PDR10 (ATP-dependent permease PDR10) in Saccharomyces cerevisiae [P51533]

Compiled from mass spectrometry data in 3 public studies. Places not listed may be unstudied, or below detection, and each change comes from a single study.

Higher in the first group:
whole cells of Saccharomyces cerevisiae strain BY4741; oleate vs glucose as carbon source: 15× (n=4)

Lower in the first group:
diploid wine yeast Saccharomyces cerevisiae cultures grown in the glycerol evolution medium (glycerol, phenylalanine, threonine); glycerol-evolved clones vs parental strain, grown in the glycerol evolution medium: 5.1× (n=3)
Saccharomyces cerevisiae cells; 2 h recovery vs YPE growth, wild type: 4.9× (n=3)